== Lman2l (VIP36-like protein isoform X1), Mesocricetus auratus ==

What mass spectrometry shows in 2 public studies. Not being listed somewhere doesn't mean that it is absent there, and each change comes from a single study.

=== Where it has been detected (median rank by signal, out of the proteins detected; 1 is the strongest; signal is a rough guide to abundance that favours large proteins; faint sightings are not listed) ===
BHK-21 cells; #1500 of 7000 (1 study)
inferior colliculus; #3000 of 5000 (1 study)

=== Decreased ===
4 °C cold exposure vs 37 °C, in hamster BHK-21 fibroblast cells: 1.5x (n=4)